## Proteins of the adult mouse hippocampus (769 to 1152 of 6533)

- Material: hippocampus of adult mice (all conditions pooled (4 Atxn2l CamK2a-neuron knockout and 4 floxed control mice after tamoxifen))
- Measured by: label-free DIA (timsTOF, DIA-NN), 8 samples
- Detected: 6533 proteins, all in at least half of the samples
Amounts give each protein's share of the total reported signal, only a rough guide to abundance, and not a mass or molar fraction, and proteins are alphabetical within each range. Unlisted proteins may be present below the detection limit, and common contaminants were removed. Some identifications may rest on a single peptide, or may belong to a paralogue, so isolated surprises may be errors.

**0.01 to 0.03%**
- ACAA2
- ACAP2
- ACAT2
- ACO1
- ACTN2
- ACTR10
- ACTR1A
- ADAM22
- ADD3
- ADGRL1
- ADH5
- AGK
- AGL
- AHCYL2
- AHSA1
- AIFM1
- AK5
- AKR1B10
- ANK3
- ANP32B
- ANXA7
- AP1M1
- AP3D1
- APP
- APPL1
- ARHGAP1
- ARHGAP44
- ARHGEF7
- ARRB1
- ASPSCR1
- ATIC
- ATL1
- ATP5PD
- BASP1
- BECN1
- BLMH
- BPHL
- BPNT1
- BRSK1
- BTBD17
- BTF3L4
- C1QB
- CACYBP
- CALB1
- CAMK4
- CAPRIN1
- CASK
- CASKIN1
- CCDC50
- CDC42SE2
- CDH13
- CDV3
- CELF2
- CHCHD3
- CHRM1
- CIAPIN1
- CLIC4
- CLINT1
- CMAS
- CNBP
- CNKSR2
- CNTNAP1
- CNTNAP2
- COPS4
- COPS6
- COPS7A
- COQ9
- CORO2B
- COX7C
- CPNE4
- CRIP1
- CRK
- CSDE1
- CSNK2A1
- CTBP1
- CTNND2
- CYB5R3
- CYC1
- CYFIP1
- CYRIA
- DARS1
- DCTN3
- DCTN4
- DCUN1D1
- DDX5
- DECR1
- DGKG
- DHX9
- DNM3
- DTD1
- DTNA
- EEF1B2
- EHD3
- EIF2S1
- EIF3A
- EIF3D
- EIF3I
- EIF3J
- EIF4A1
- EIF4B
- EIF4E
- ELFN2
- EML5
- ENOPH1
- EPN2
- ETF1
- EXOC7
- EZR
- FABP3
- FAHD2B
- FAM98B
- FASN
- FAU
- FBXL16
- FBXO2
- FECH
- FGG
- FKBP4
- FKBP8
- FLNA
- FLOT2
- FSCN1
- FUBP1
- FXR1
- FXR2
- GABARAPL1
- GAS7
- GDA
- GDAP1
- GJA1
- GLOD4
- GMPR
- GMPS
- GNA11
- GNAS
- GNB4
- GNB5
- GNG13
- GNG4
- GPRIN1
- GPS1
- GRIPAP1
- GRM3
- GRM5
- GSK3B
- GSN
- HADHB
- HARS1
- HDGF
- HMGCS1
- HNRNPC
- HNRNPF
- HNRNPLL
- HOOK3
- HP1BP3
- HPCAL1
- HPX
- HSPA12B
- HSPA1L
- HSPA4L
- HSPE1
- HYOU1
- INPP1
- INPP4A
- IQSEC2
- IST1
- IVD
- KCNA1
- KCNA2
- KCNIP4
- KCTD16
- KHSRP
- KIF1A
- KIF2A
- KIF5C
- KLC1
- KLC2
- KPNA4
- L1CAM
- LANCL2
- LASP1
- LCMT1
- LETMD1
- LIN7C
- LONP1
- LRP1
- LRPPRC
- LRRC57
- LUC7L2
- MACF1
- MADD
- MAP1LC3A
- MAP2K4
- MAP4
- MARCKSL1
- MARK2
- MAT2A
- MAT2B
- MCU
- ME1
- MECP2
- MICU1
- MINK1
- MIX23
- MPP2
- MRAS
- MSN
- MYCBP2
- MYEF2
- NARS1
- NBEA
- NCAM2
- NDUFB3
- NDUFB8
- NDUFS8
- NECAB2
- NFU1
- NHERF1
- NIPSNAP2
- NOP58
- NSFL1C
- NT5DC3
- NUCB1
- NUMBL
- NUTF2
- OGT
- OPCML
- PABPC1
- PAICS
- PALS2
- PC
- PCK2
- PCLO
- PDCD5
- PDCD6IP
- PDE1A
- PDE1B
- PDE2A
- PDIA4
- PEPD
- PFDN1
- PFDN6
- PGD
- PGM2L1
- PGP
- PHACTR1
- PHB1
- PHF5A
- PITPNB
- POR
- PPFIA3
- PPM1A
- PPP1CC
- PPP1R1A
- PPP1R9A
- PPP2R5C
- PPP2R5E
- PPP3CB
- PPP5C
- PPP6R2
- PRKAR1A
- PRKCA
- PRMT1
- PRMT5
- PRPS1
- PRPSAP1
- PRPSAP2
- PRRT3
- PRXL2B
- PSAT1
- PSIP1
- PSMA2
- PSMB5
- PSMC1
- PSMC3
- PSMC4
- PSMD11
- PSMD12
- PSMD2
- PSMD3
- PSMD7
- PSME1
- PSME2
- PURB
- PYGM
- RAB21
- RAB3B
- RAB3D
- RAB5B
- RAB5C
- RAB8B
- RAD23A
- RANBP1
- RANGAP1
- RAP1GAP
- RAP2A
- RAP2B
- RBM14
- RBMX
- RCN2
- REEP3
- RELL2
- RHEB
- RIMS1
- RMDN3
- ROGDI
- RPL14
- RPL24
- RPL36
- RPL37A
- RPL4
- RPN2
- RPS15
- RPS21
- RPS5
- SAFB
- SAMM50
- SBF1
- SCAMP1
- SCAMP3
- SCG2
- SCN1B
- SCN2A
- SEC31A
- SEPTIN6
- SFXN1
- SGIP1
- SGTA
- SHANK2
- SHANK3
- SIPA1L1
- SLC25A18
- SLC4A10
- SLC4A4
- SLC8A1
- SMAP1
- SMS
- SNRPC
- SNRPD2
- SNX12
- SNX6
- SOGA3
- STAM
- STMN1
- STX6
- SUB1
- SYNCRIP
- SYNPO
- SYT7
- TAGLN
- TARDBP
- TFG
- TIMM9
- TLN1
- TMX4
- TOMM20
- TOMM34
- TPD52
- TPD52L2
- TPP2
- TRAF3
- TRIM2
- TRIM28
- TRIM3
- TRIM9
- TRIO
- TTC7B
- U2AF2
- UBA3
- UBE2I
- UBE2O
- UBQLN2
- UBR4
- UCHL3
- USP24
- USP5
- VBP1
- VPS45
- VTI1A
- WDR13
- WDR47
- XPNPEP1
- YKT6
- ZC2HC1A